YP_874361.1 (photosystem I protein F (chloroplast)), Phaeodactylum tricornutum

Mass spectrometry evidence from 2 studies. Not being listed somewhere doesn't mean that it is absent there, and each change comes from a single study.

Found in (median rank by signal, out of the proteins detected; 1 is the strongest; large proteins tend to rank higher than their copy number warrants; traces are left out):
* cultured cells [no. 150 of 4000 (2 studies, 21 to 280)]
* cultured cells (Phaeodactylum tricornutum with Rhodophyticola sp.) [no. 290 of 4600 (1 study)]
* cultured cells (Phaeodactylum tricornutum with Marinobacter sp.) [no. 280 of 4300 (1 study)]